**PF3D7_1203200 – Signal recognition particle 14 kDa protein, Plasmodium falciparum**

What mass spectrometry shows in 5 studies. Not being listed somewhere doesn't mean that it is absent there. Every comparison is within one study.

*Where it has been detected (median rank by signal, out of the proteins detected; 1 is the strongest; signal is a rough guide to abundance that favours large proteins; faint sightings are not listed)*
• cultured cells (Plasmodium falciparum with Homo sapiens) | no. 660 of 2600 (1 study)
• asexual blood stage (Plasmodium falciparum with Homo sapiens) | no. 1700 of 5900 (1 study)
• stage V gametocytes | no. 1100 of 2300 (1 study)
• cultured cells | no. 1500 of 3800 (2 studies, 1400 to 1600)
• gametocytes | no. 3200 of 4700 (1 study)